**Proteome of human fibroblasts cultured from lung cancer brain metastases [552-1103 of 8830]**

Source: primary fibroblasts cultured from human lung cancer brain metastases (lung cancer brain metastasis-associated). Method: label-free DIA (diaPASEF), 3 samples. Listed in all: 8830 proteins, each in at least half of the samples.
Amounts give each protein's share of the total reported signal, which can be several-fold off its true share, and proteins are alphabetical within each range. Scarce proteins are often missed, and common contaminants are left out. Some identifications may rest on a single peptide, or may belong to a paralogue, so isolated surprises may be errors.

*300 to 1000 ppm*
Very long-chain specific acyl-CoA dehydrogenase, mitochondrial (ACADVL); Aconitate hydratase, mitochondrial (ACO2); Acyl-coenzyme A thioesterase 9, mitochondrial (ACOT9); Fatty acid CoA ligase Acsl3 (ACSL3); Actin-related protein 2 (ACTR2); Aflatoxin B1 aldehyde reductase member 2 (AKR7A2); Aldehyde dehydrogenase family 3 member A2 (ALDH3A2); Aminopeptidase N (ANPEP); Annexin A7 (ANXA7); AP-1 complex subunit beta-1 (AP1B1); ADP-ribosylation factor-like protein 3 (ARL3).
Actin-related protein 2/3 complex subunit 5 (ARPC5); Atlastin-3 (ATL3); Plasma membrane calcium-transporting ATPase 1 (ATP2B1); ATP synthase F(0) complex subunit e, mitochondrial (ATP5ME); B-cell receptor-associated protein 31 (BCAP31); Bleomycin hydrolase (BLMH); Complement component 1 Q subcomponent-binding protein, mitochondrial (C1QBP); Calpain-1 catalytic subunit (CAPN1); F-actin-capping protein subunit alpha-2 (CAPZA2); Cysteine--tRNA ligase, cytoplasmic (CARS1); Calpastatin (CAST).
Monocyte differentiation antigen CD14 (CD14); CD9 antigen (CD9); UMP-CMP kinase (CMPK1); Collagen alpha-1(VI) chain (COL6A1); Collagen alpha-3(VI) chain (COL6A3); Coatomer subunit beta' (COPB2); Coatomer subunit gamma-1 (COPG1); Coronin-1B (CORO1B); Carboxypeptidase Z (CPZ); Cytochrome c (CYCS); Cytochrome P450 2U1 (CYP2U1).
Acyl-CoA-binding protein (DBI); Dynactin subunit 2 (DCTN2); N(G),N(G)-dimethylarginine dimethylaminohydrolase 1 (DDAH1); Dihydrolipoyllysine-residue acetyltransferase component of pyruvate dehydrogenase complex, mitochondrial (DLAT); Dihydropyrimidinase-related protein 3 (DPYSL3); Dynein light chain roadblock-type 1 (DYNLRB1); Elongation factor 1-alpha 2 (EEF1A2); Elongation factor 1-beta (EEF1B2); Eukaryotic translation elongation factor 1 epsilon-1 (EEF1E1); EH domain-containing protein 1 (EHD1); Eukaryotic translation initiation factor 2 subunit 3 (EIF2S3).
Eukaryotic translation initiation factor 3 subunit C (EIF3C); Eukaryotic translation initiation factor 3 subunit M (EIF3M); Eukaryotic initiation factor 4A-I (EIF4A1); Eukaryotic translation initiation factor 4H (EIF4H); Emerin (EMD); Enhancer of rudimentary homolog (ERH); Erlin-2 (ERLIN2); Prolyl endopeptidase FAP (FAP); Fumarate hydratase, mitochondrial (FH); Mitochondrial fission 1 protein (FIS1); Peptidyl-prolyl cis-trans isomerase FKBP2 (FKBP2).
Peptidyl-prolyl cis-trans isomerase FKBP9 (FKBP9); Stalled ribosome sensor GCN1 (GCN1); Glutathione hydrolase 5 proenzyme (GGT5); Beta-galactosidase (GLB1); Glia maturation factor beta (GMFB); Guanine nucleotide-binding protein subunit alpha-14 (GNA14); Aspartate aminotransferase, cytoplasmic (GOT1); Glyoxylate reductase/hydroxypyruvate reductase (GRHPR); Glutathione S-transferase kappa 1 (GSTK1); Glycogenin-1 (GYG1); Putative histone H2B type 2-C (H2BC20P/H2BC19P).
Very-long-chain (3R)-3-hydroxyacyl-CoA dehydratase 3 (HACD3); Vigilin (HDLBP); Beta-hexosaminidase subunit alpha (HEXA); HLA class I histocompatibility antigen, A alpha chain (HLA-A); Heterogeneous nuclear ribonucleoprotein H2 (HNRNPH2); Heterogeneous nuclear ribonucleoprotein L (HNRNPL); Heterogeneous nuclear ribonucleoprotein R (HNRNPR); Heterochromatin protein 1-binding protein 3 (HP1BP3); Heat shock 70 kDa protein 6 (HSPA6); Isocitrate dehydrogenase [NADP] cytoplasmic (IDH1); Integrin alpha-1 (ITGA1).
Integrin alpha-5 (ITGA5); Integrin alpha-V (ITGAV); KN motif and ankyrin repeat domain-containing protein 2 (KANK2); Far upstream element-binding protein 2 (KHSRP); Kinectin (KTN1); Ragulator complex protein LAMTOR1 (LAMTOR1); Ragulator complex protein LAMTOR2 (LAMTOR2); Lysosomal-associated transmembrane protein 4A (LAPTM4A); Leucine--tRNA ligase, cytoplasmic (LARS1); Galectin-3-binding protein (LGALS3BP); Prolow-density lipoprotein receptor-related protein 1 (LRP1).
Leucine-rich PPR motif-containing protein, mitochondrial (LRPPRC); Leucine-rich repeat-containing protein 47 (LRRC47); Leukotriene A-4 hydrolase (LTA4H); Core histone macro-H2A.1 (MACROH2A1); Microtubule-associated protein 1A (MAP1A); Mitogen-activated protein kinase 3 (MAPK3); Microtubule-associated protein RP/EB family member 1 (MAPRE1); Matrix metalloproteinase-14 (MMP14); C-1-tetrahydrofolate synthase, cytoplasmic (MTHFD1); Myosin-11 (MYH11); Myosin regulatory light polypeptide 9 (MYL9).
Unconventional myosin-Ib (MYO1B); Nascent polypeptide-associated complex subunit alpha, muscle-specific form (NACA); Nucleosome assembly protein 1-like 4 (NAP1L4); Nucleolin (NCL); NADH dehydrogenase [ubiquinone] iron-sulfur protein 3, mitochondrial (NDUFS3); NK-tumor recognition protein (NKTR); Non-POU domain-containing octamer-binding protein (NONO); NPC intracellular cholesterol transporter 1 (NPC1); Sterol-4-alpha-carboxylate 3-dehydrogenase, decarboxylating (NSDHL); Nucleobindin-2 (NUCB2); Nuclear transport factor 2 (NUTF2).
Ornithine aminotransferase, mitochondrial (OAT); 2-oxoglutarate dehydrogenase complex component E1 (OGDH); Prolyl 3-hydroxylase 1 (P3H1); Prolyl 4-hydroxylase subunit alpha-1 (P4HA1); Platelet-activating factor acetylhydrolase IB subunit beta (PAFAH1B1); Bifunctional phosphoribosylaminoimidazole carboxylase/phosphoribosylaminoimidazole succinocarboxamide synthetase (PAICS); Programmed cell death 6-interacting protein (PDCD6IP); Pyruvate dehydrogenase E1 component subunit alpha, somatic form, mitochondrial (PDHA1); Pyruvate dehydrogenase E1 component subunit beta, mitochondrial (PDHB); PDZ and LIM domain protein 4 (PDLIM4); Pyridoxal kinase (PDXK).
Astrocytic phosphoprotein PEA-15 (PEA15); ATP-dependent 6-phosphofructokinase, liver type (PFKL); Protein phosphatase methylesterase 1 (PPME1); Protein arginine N-methyltransferase 1 (PRMT1); Peroxiredoxin-like 2A (PRXL2A); Proteasome subunit alpha type-2 (PSMA2); Proteasome subunit alpha type-7 (PSMA7); Proteasome subunit beta type-1 (PSMB1); Proteasome subunit beta type-4 (PSMB4); 26S proteasome regulatory subunit 7 (PSMC2); 26S proteasome regulatory subunit 6B (PSMC4).
26S proteasome non-ATPase regulatory subunit 11 (PSMD11); 26S proteasome non-ATPase regulatory subunit 2 (PSMD2); Proteasome inhibitor PI31 subunit (PSMF1); Serine/threonine-protein phosphatase 2A activator (PTPA); Pituitary tumor-transforming gene 1 protein-interacting protein (PTTG1IP); Poly(U)-binding-splicing factor PUF60 (PUF60); Ras-related protein Rab-5A (RAB5A); Ras-related protein Ral-A (RALA); Receptor expression-enhancing protein 5 (REEP5); RNA-binding protein RO60 (RO60); Large ribosomal subunit protein eL13 (RPL13).
Large ribosomal subunit protein eL15 (RPL15); Large ribosomal subunit protein eL32 (RPL32); Large ribosomal subunit protein eL36 (RPL36); Small ribosomal subunit protein uS17 (RPS11); Small ribosomal subunit protein eS21 (RPS21); Small ribosomal subunit protein eS24 (RPS24); Ribosomal protein eS27-like (RPS27L); RNA-splicing ligase RtcB homolog (RTCB); RNA transcription, translation and transport factor protein (RTRAF); RuvB-like 1 (RUVBL1); Protein S100-A13 (S100A13).
Small COPII coat GTPase SAR1B (SAR1B); Sterol carrier protein 2 (SCP2); Succinate dehydrogenase [ubiquinone] iron-sulfur subunit, mitochondrial (SDHB); Protein transport protein Sec24C (SEC24C); Protein transport protein Sec61 subunit gamma (SEC61G); Protein SET (SET); Splicing factor, proline- and glutamine-rich (SFPQ); SH3 domain-binding glutamic acid-rich-like protein 3 (SH3BGRL3); Neutral amino acid transporter B(0) (SLC1A5); Sodium-coupled neutral amino acid symporter 2 (SLC38A2); Small nuclear ribonucleoprotein E (SNRPE).
Sorting nexin-3 (SNX3); Sorting nexin-9 (SNX9); Sequestosome-1 (SQSTM1); Spermidine synthase (SRM); Serine/arginine-rich splicing factor 1 (SRSF1); Translocon-associated protein subunit delta (SSR4); Dolichyl-diphosphooligosaccharide--protein glycosyltransferase subunit STT3A (STT3A); Synaptophysin-like protein 1 (SYPL1); Threonine--tRNA ligase 1, cytoplasmic (TARS1); Telomerase protein component 1 (TEP1); Transferrin receptor protein 1 (TFRC).
THAP domain-containing protein 5 (THAP5); Transmembrane emp24 domain-containing protein 2 (TMED2); Tubulin alpha-1C chain (TUBA1C); Tubulin beta-8 chain (TUBB8); Splicing factor U2AF 35 kDa subunit (U2AF1); Ubiquitin-conjugating enzyme E2 variant 1 (UBE2V1); Ubiquitin-fold modifier 1 (UFM1); Cytochrome b-c1 complex subunit 1, mitochondrial (UQCRC1); Valine--tRNA ligase (VARS1); Vacuolar protein sorting-associated protein 29 (VPS29); Vacuolar protein sorting-associated protein VTA1 homolog (VTA1).
Xaa-Pro aminopeptidase 1 (XPNPEP1); X-ray repair cross-complementing protein 5 (XRCC5).

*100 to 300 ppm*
Putative protein-lysine deacylase ABHD14B (ABHD14B); Cytosolic acyl coenzyme A thioester hydrolase (ACOT7); Lysosomal acid phosphatase (ACP2); Long-chain-fatty-acid--CoA ligase 1 (ACSL1); Alpha-adducin (ADD1); S-adenosylhomocysteine hydrolase-like protein 1 (AHCYL1); Aminoacyl tRNA synthase complex-interacting multifunctional protein 1 (AIMP1); Aminoacyl tRNA synthase complex-interacting multifunctional protein 2 (AIMP2); Adenylate kinase isoenzyme 1 (AK1); GTP:AMP phosphotransferase AK3, mitochondrial (AK3); Aldo-keto reductase family 1 member C3 (AKR1C3); Aflatoxin B1 aldehyde reductase member 4 (AKR7L); Delta-1-pyrroline-5-carboxylate synthase (ALDH18A1); Aldehyde dehydrogenase, mitochondrial (ALDH2); Alpha-aminoadipic semialdehyde dehydrogenase (ALDH7A1); Fructose-bisphosphate aldolase C (ALDOC); AP-2 complex subunit mu (AP2M1); AP-3 complex subunit delta-1 (AP3D1); DNA repair nuclease/redox regulator APEX1 (APEX1); Adipocyte plasma membrane-associated protein (APMAP); ADP-ribosylation factor-like protein 1 (ARL1); ADP-ribosylation factor-like protein 8A (ARL8A); ADP-ribosylation factor-like protein 8B (ARL8B); Arylsulfatase A (ARSA); Arylsulfatase B (ARSB); Plasma membrane calcium-transporting ATPase 4 (ATP2B4); ATP synthase F(1) complex subunit delta, mitochondrial (ATP5F1D); ATP synthase F(0) complex subunit k, mitochondrial (ATP5MK); V-type proton ATPase 116 kDa subunit a 1 (ATP6V0A1).
V-type proton ATPase subunit D (ATP6V1D); BAG family molecular chaperone regulator 2 (BAG2); BAG family molecular chaperone regulator 3 (BAG3); Barrier-to-autointegration factor (BANF1); Dehydrogenase/reductase SDR family member 6 (BDH2); Biliverdin reductase A (BLVRA); Protein C3orf33 (C3orf33); Calcyclin-binding protein (CACYBP); Adenylyl cyclase-associated protein 2 (CAP2); Macrophage-capping protein (CAPG); Caveolin-2 (CAV2); Hsp90 co-chaperone Cdc37 (CDC37); Cofilin-2 (CFL2); Charged multivesicular body protein 4b (CHMP4B); Bis(monoacylglycero)phosphate synthase CLN5 (CLN5); Mitochondrial disaggregase (CLPB); Clathrin light chain A (CLTA); Clathrin light chain B (CLTB); 2',3'-cyclic-nucleotide 3'-phosphodiesterase (CNP); Protein canopy homolog 2 (CNPY2); Collagen type XVIII alpha 1 chain (COL18A1); Collagen alpha-2(VI) chain (COL6A2); Procollagen galactosyltransferase 1 (COLGALT1); Coatomer subunit epsilon (COPE); COP9 signalosome complex subunit 3 (COPS3); Cytochrome c oxidase subunit 4 isoform 1, mitochondrial (COX4I1); Cytochrome c oxidase subunit 5A, mitochondrial (COX5A); Cytochrome c oxidase subunit 5B, mitochondrial (COX5B); Cytochrome c oxidase subunit 7A2, mitochondrial (COX7A2).
Copine-1 (CPNE1); Serine/threonine-protein phosphatase CPPED1 (CPPED1); Carnitine O-palmitoyltransferase 1, liver isoform (CPT1A); Cartilage-associated protein (CRTAP); Exportin-2 (CSE1L); Catenin alpha-1 (CTNNA1); Catenin alpha-2 (CTNNA2); Catenin beta-1 (CTNNB1); Catenin delta-1 (CTNND1); Lysosomal protective protein (CTSA); Cathepsin K (CTSK); NADH-cytochrome b5 reductase 1 (CYB5R1); Cytochrome P450 1B1 (CYP1B1); Disabled homolog 2 (DAB2); Dolichyl-diphosphooligosaccharide--protein glycosyltransferase subunit DAD1 (DAD1); Small ribosomal subunit protein mS29 (DAP3); Drebrin (DBN1); Drebrin-like protein (DBNL); Dynactin subunit 1 (DCTN1); Putative hydrolase DDAH2 (DDAH2); DNA damage-binding protein 1 (DDB1); Probable ATP-dependent RNA helicase DDX17 (DDX17); 2,4-dienoyl-CoA reductase [(3E)-enoyl-CoA-producing], mitochondrial (DECR1); 7-dehydrocholesterol reductase (DHCR7); Dehydrogenase/reductase SDR family member 7 (DHRS7); ATP-dependent RNA helicase DHX15 (DHX15); Dihydrolipoyllysine-residue succinyltransferase component of 2-oxoglutarate dehydrogenase complex, mitochondrial (DLST); Dynamin-1-like protein (DNM1L); Dynamin-2 (DNM2).
Dipeptidyl peptidase 3 (DPP3); Cytoplasmic dynein 1 intermediate chain 2 (DYNC1I2); Cytoplasmic dynein 1 light intermediate chain 1 (DYNC1LI1); Cytoplasmic dynein 1 light intermediate chain 2 (DYNC1LI2); EGF-like repeat and discoidin I-like domain-containing protein 3 (EDIL3); Early endosome antigen 1 (EEA1); Eukaryotic translation initiation factor 1b (EIF1B); Eukaryotic translation initiation factor 2 subunit 1 (EIF2S1); Eukaryotic translation initiation factor 3 subunit B (EIF3B); Eukaryotic translation initiation factor 3 subunit F (EIF3F); Eukaryotic translation initiation factor 3 subunit I (EIF3I); Eukaryotic translation initiation factor 4B (EIF4B); Eukaryotic translation initiation factor 4E (EIF4E); Eukaryotic translation initiation factor 6 (EIF6); Endoglin (ENG); Enolase-phosphatase E1 (ENOPH1); Epidermal growth factor receptor kinase substrate 8 (EPS8); Endoplasmic reticulum-Golgi intermediate compartment protein 1 (ERGIC1); Extended synaptotagmin-2 (ESYT2); Eukaryotic peptide chain release factor subunit 1 (ETF1); Electron transfer flavoprotein subunit beta (ETFB); Protein NOXP20 (FAM114A1); Fibulin-2 (FBLN2); Farnesyl pyrophosphate synthase (FDPS); FH1/FH2 domain-containing protein 1 (FHOD1); Peptidyl-prolyl cis-trans isomerase FKBP11 (FKBP11); Peptidyl-prolyl cis-trans isomerase FKBP1A (FKBP1A); Ras GTPase-activating protein-binding protein 1 (G3BP1); Lysosomal alpha-glucosidase (GAA).
Glyoxalase domain-containing protein 4 (GLOD4); Glutaredoxin-1 (GLRX); Guanine nucleotide-binding protein subunit alpha-11 (GNA11); Guanine nucleotide-binding protein subunit alpha-13 (GNA13); Guanine nucleotide-binding protein G(i) subunit alpha-3 (GNAI3); Guanine nucleotide-binding protein G(s) subunit alpha isoforms XLas (GNAS); Glucosamine-6-phosphate deaminase 1 (GNPDA1); Golgi reassembly-stacking protein 2 (GORASP2); Glycerol-3-phosphate dehydrogenase, mitochondrial (GPD2); COP9 signalosome complex subunit 1 (GPS1); Glutathione peroxidase 1 (GPX1); Gremlin-1 (GREM1); Progranulin (GRN); Glutathione reductase, mitochondrial (GSR); Glutathione synthetase (GSS); Glutathione S-transferase Mu 1 (GSTM1); Histone H1.10 (H1-10); Histone H1.2 (H1-2); Histone H1.4 (H1-4); Histone H2A type 2-B (H2AC21); Hepatoma-derived growth factor (HDGF); Hepatocyte growth factor-regulated tyrosine kinase substrate (HGS); 3-hydroxyisobutyrate dehydrogenase, mitochondrial (HIBADH); High mobility group protein B1 (HMGB1); Non-histone chromosomal protein HMG-14 (HMGN1); Non-histone chromosomal protein HMG-17 (HMGN2); Heterogeneous nuclear ribonucleoprotein A3 (HNRNPA3); Heterogeneous nuclear ribonucleoprotein D-like (HNRNPDL); Heterogeneous nuclear ribonucleoprotein F (HNRNPF).
Heterogeneous nuclear ribonucleoprotein H3 (HNRNPH3); Heterogeneous nuclear ribonucleoprotein U-like protein 2 (HNRNPUL2); Heat shock 70 kDa protein 13 (HSPA13); Heat shock protein 105 kDa (HSPH1); E3 ubiquitin-protein ligase HUWE1 (HUWE1); Isoleucine--tRNA ligase, mitochondrial (IARS2); Isocitrate dehydrogenase [NADP], mitochondrial (IDH2); Cation-independent mannose-6-phosphate receptor (IGF2R); Insulin-like growth factor-binding protein 7 (IGFBP7); Interleukin enhancer-binding factor 2 (ILF2); Inverted formin-2 (INF2); Importin-7 (IPO7); Integrin alpha-11 (ITGA11); Integrin alpha-3 (ITGA3); Kinesin-1 heavy chain (KIF5B); Kinesin light chain 1 (KLC1); Serine beta-lactamase-like protein LACTB, mitochondrial (LACTB); LIM domain and actin-binding protein 1 (LIMA1); Protein ERGIC-53 (LMAN1); Lon protease homolog, mitochondrial (LONP1); Alpha-2-macroglobulin receptor-associated protein (LRPAP1); Microtubule-actin cross-linking factor 1, isoforms 1/2/3/4/5 (MACF1); Alpha-mannosidase 2 (MAN2A1); Mesencephalic astrocyte-derived neurotrophic factor (MANF); Microtubule-associated protein 1 light chain 3 beta 2 (MAP1LC3B2/MAP1LC3B); Malignant T-cell-amplified sequence 1 (MCTS1); Lactadherin (MFGE8); Malectin (MLEC); Mannose-P-dolichol utilization defect 1 protein (MPDU1).
C-type mannose receptor 2 (MRC2); Large ribosomal subunit protein mL41 (MRPL41); ATP synthase F(0) complex subunit a (MT-ATP6); S-methyl-5'-thioadenosine phosphorylase (MTAP); Mitochondrial carrier homolog 1 (MTCH1); Mitochondrial carrier homolog 2 (MTCH2); Protein LYRIC (MTDH); Myeloid-derived growth factor (MYDGF); Unconventional myosin-VI (MYO6); N-acetylneuraminate-9-phosphate synthase (NANS); NAD(P)H-hydrate epimerase (NAXE); NBAS subunit of NRZ tethering complex (NBAS); Neutral cholesterol ester hydrolase 1 (NCEH1); Nck-associated protein 1 (NCKAP1); Nicastrin (NCSTN); NADH dehydrogenase [ubiquinone] 1 alpha subcomplex subunit 12 (NDUFA12); NADH dehydrogenase [ubiquinone] 1 alpha subcomplex subunit 13 (NDUFA13); Cytochrome c oxidase subunit NDUFA4 (NDUFA4); NADH dehydrogenase [ubiquinone] 1 alpha subcomplex subunit 9, mitochondrial (NDUFA9); NADH dehydrogenase [ubiquinone] 1 beta subcomplex subunit 11, mitochondrial (NDUFB11); NADH dehydrogenase [ubiquinone] 1 beta subcomplex subunit 6 (NDUFB6); NADH dehydrogenase [ubiquinone] 1 beta subcomplex subunit 9 (NDUFB9); NADH-ubiquinone oxidoreductase 75 kDa subunit, mitochondrial (NDUFS1); NADH dehydrogenase [ubiquinone] iron-sulfur protein 2, mitochondrial (NDUFS2); NADH dehydrogenase [ubiquinone] flavoprotein 1, mitochondrial (NDUFV1); NADH dehydrogenase [ubiquinone] flavoprotein 2, mitochondrial (NDUFV2); Nuclear factor related to kappa-B-binding protein (NFRKB); Omega-amidase NIT2 (NIT2); Glycylpeptide N-tetradecanoyltransferase 1 (NMT1).
NAD(P) transhydrogenase, mitochondrial (NNT); BOS complex subunit NOMO2 (NOMO2); Neuropilin-1 (NRP1); Vesicle-fusing ATPase (NSF); Nucleobindin-1 (NUCB1); Nuclear migration protein nudC (NUDC); Obg-like ATPase 1 (OLA1); Oligosaccharyltransferase complex subunit OSTC (OSTC); Succinyl-CoA:3-ketoacid coenzyme A transferase 1, mitochondrial (OXCT1); Prolyl 3-hydroxylase 3 (P3H3); Proliferation-associated protein 2G4 (PA2G4); PALM2-AKAP2 fusion protein (PALM2AKAP2); Alpha-parvin (PARVA); Pre-B-cell leukemia transcription factor-interacting protein 1 (PBXIP1); Protein-L-isoaspartate(D-aspartate) O-methyltransferase (PCMT1); Platelet-derived growth factor receptor beta (PDGFRB); PDZ and LIM domain protein 2 (PDLIM2); Prefoldin subunit 5 (PFDN5); ATP-dependent 6-phosphofructokinase, muscle type (PFKM); Profilin-2 (PFN2); Phosphopentomutase (PGM2); Phosphoacetylglucosamine mutase (PGM3); Membrane-associated progesterone receptor component 1 (PGRMC1); Membrane-associated progesterone receptor component 2 (PGRMC2); Phosphatidylinositol 4-kinase type 2-alpha (PI4K2A); Phosphatidylinositol-binding clathrin assembly protein (PICALM); Type 2 phosphatidylinositol 4,5-bisphosphate 4-phosphatase (PIP4P2); Pleckstrin homology domain-containing family O member 2 (PLEKHO2); Procollagen-lysine,2-oxoglutarate 5-dioxygenase 1 (PLOD1).
Phosphomannomutase 2 (PMM2); Purine nucleoside phosphorylase (PNP); Serum paraoxonase/arylesterase 2 (PON2); Protein phosphatase 1 regulatory subunit 7 (PPP1R7); Serine/threonine-protein phosphatase 2A catalytic subunit alpha isoform (PPP2CA); Lysosomal Pro-X carboxypeptidase (PRCP); Prolyl endopeptidase (PREP); 5'-AMP-activated protein kinase catalytic subunit alpha-1 (PRKAA1); cAMP-dependent protein kinase type I-alpha regulatory subunit (PRKAR1A); cAMP-dependent protein kinase type II-alpha regulatory subunit (PRKAR2A); DNA-dependent protein kinase catalytic subunit (PRKDC); Protein arginine N-methyltransferase 5 (PRMT5); Ribose-phosphate pyrophosphokinase 1 (PRPS1); Proteasome subunit beta type-3 (PSMB3); Proteasome subunit beta type-5 (PSMB5); Proteasome subunit beta type-7 (PSMB7); 26S proteasome regulatory subunit 4 (PSMC1); 26S proteasome regulatory subunit 8 (PSMC5); 26S proteasome non-ATPase regulatory subunit 1 (PSMD1); 26S proteasome non-ATPase regulatory subunit 12 (PSMD12); 26S proteasome non-ATPase regulatory subunit 3 (PSMD3); 26S proteasome non-ATPase regulatory subunit 5 (PSMD5); 26S proteasome non-ATPase regulatory subunit 6 (PSMD6); Prostaglandin E synthase 3 (PTGES3); Prostacyclin synthase (PTGIS); Transcriptional activator protein Pur-alpha (PURA); Ras-related protein Rab-13 (RAB13); Ras-related protein Rab-14 (RAB14); Ras-related protein Rab-1A (RAB1A).
Ras-related protein Rab-21 (RAB21); Ras-related protein Rab-27B (RAB27B); Ras-related protein Rab-32 (RAB32); Ras-related protein Rab-5B (RAB5B); Ras-related protein Rab-6A (RAB6A); Retinol dehydrogenase 11 (RDH11); Aminopeptidase B (RNPEP); Large ribosomal subunit protein eL19 (RPL19); Large ribosomal subunit protein uL24 (RPL26); Large ribosomal subunit protein eL27 (RPL27); Large ribosomal subunit protein eL34 (RPL34); Large ribosomal subunit protein eL42 (RPL36A); Large ribosomal subunit protein eL43 (RPL37A); Large ribosomal subunit protein eL38 (RPL38); Small ribosomal subunit protein uS8 (RPS15A); Ras-related protein R-Ras (RRAS); RuvB-like 2 (RUVBL2); Protein S100-A10 (S100A10); Protein S100-A16 (S100A16); Small COPII coat GTPase SAR1A (SAR1A); Ribosome maturation protein SBDS (SBDS); Secretory carrier-associated membrane protein 3 (SCAMP3); Sec1 family domain-containing protein 1 (SCFD1); Syndecan-2 (SDC2); Succinate dehydrogenase [ubiquinone] flavoprotein subunit, mitochondrial (SDHA); Signal peptidase complex catalytic subunit SEC11A (SEC11A); Protein SEC13 homolog (SEC13); Protein transport protein Sec31A (SEC31A); Septin-9 (SEPTIN9).
SERPINE1 mRNA-binding protein 1 (SERBP1); Leukocyte elastase inhibitor (SERPINB1); Sideroflexin-1 (SFXN1); N-sulphoglucosamine sulphohydrolase (SGSH); Serine hydroxymethyltransferase, mitochondrial (SHMT2); S-phase kinase-associated protein 1 (SKP1); Mitochondrial 2-oxoglutarate/malate carrier protein (SLC25A11); Electrogenic aspartate/glutamate antiporter SLC25A13, mitochondrial (SLC25A13); ADP/ATP translocase 1 (SLC25A4); Long-chain fatty acid transport protein 1 (SLC27A1); Small nuclear ribonucleoprotein-associated proteins B and B' (SNRPB/SNRPN); Small nuclear ribonucleoprotein Sm D1 (SNRPD1); Beta-2-syntrophin (SNTB2); Sorting nexin-1 (SNX1); Sorting nexin-5 (SNX5); Sorting nexin-6 (SNX6); SPARC (SPARC); Signal peptidase complex subunit 2 (SPCS2); Protein spinster homolog 1 (SPNS1); Signal peptide peptidase-like 2A (SPPL2A); Signal recognition particle 14 kDa protein (SRP14); Serine/arginine-rich splicing factor 3 (SRSF3); Lupus La protein (SSB); Translocon-associated protein subunit alpha (SSR1); Signal transducing adapter molecule 1 (STAM); Signal transducer and activator of transcription 2 (STAT2); Stathmin (STMN1); Serine-threonine kinase receptor-associated protein (STRAP); Syntaxin-7 (STX7).
Syntaxin-binding protein 5 (STXBP5); Activated RNA polymerase II transcriptional coactivator p15 (SUB1); Small ubiquitin-related modifier 3 (SUMO3); ATP-dependent RNA helicase SUPV3L1, mitochondrial (SUPV3L1); Nesprin-2 (SYNE2); TATA-binding protein-associated factor 2N (TAF15); Thrombospondin-1 (THBS1); Nucleolysin TIAR (TIAL1); Transmembrane 9 superfamily member 2 (TM9SF2); Transmembrane emp24 domain-containing protein 9 (TMED9); Voltage-gated monoatomic cation channel TMEM109 (TMEM109); Transmembrane protein 43 (TMEM43); Sigma intracellular receptor 2 (TMEM97); Tropomodulin-3 (TMOD3); Protein disulfide-isomerase TMX3 (TMX3); Transportin-1 (TNPO1); Toll-interacting protein (TOLLIP); Torsin-1A-interacting protein 1 (TOR1AIP1); Translationally-controlled tumor protein (TPT1); Transcription intermediary factor 1-beta (TRIM28); Tubulin beta-3 chain (TUBB3); Tubulin beta-4A chain (TUBB4A); Twinfilin-1 (TWF1); Thioredoxin domain-containing protein 17 (TXNDC17); Thioredoxin reductase 3 (TXNRD3); Splicing factor U2AF 65 kDa subunit (U2AF2); Ubiquitin-conjugating enzyme E2 K (UBE2K); Ubiquilin-1 (UBQLN1); Ubiquitin recognition factor in ER-associated degradation protein 1 (UFD1).
UDP-glucose:glycoprotein glucosyltransferase 1 (UGGT1); UTP--glucose-1-phosphate uridylyltransferase (UGP2); Cytochrome b-c1 complex subunit Rieske, mitochondrial (UQCRFS1); General vesicular transport factor p115 (USO1); Vesicle-associated membrane protein 5 (VAMP5); Vasodilator-stimulated phosphoprotein (VASP); Vitamin K epoxide reductase complex subunit 1 (VKORC1); Vacuolar protein sorting-associated protein 26A (VPS26A); Vacuolar protein sorting-associated protein 35 (VPS35); Actin-binding protein WASF1 (WASF1); WASH complex subunit 4 (WASHC4); WASH complex subunit 5 (WASHC5); Wolframin (WFS1); Exportin-T (XPOT); Y-box-binding protein 3 (YBX3).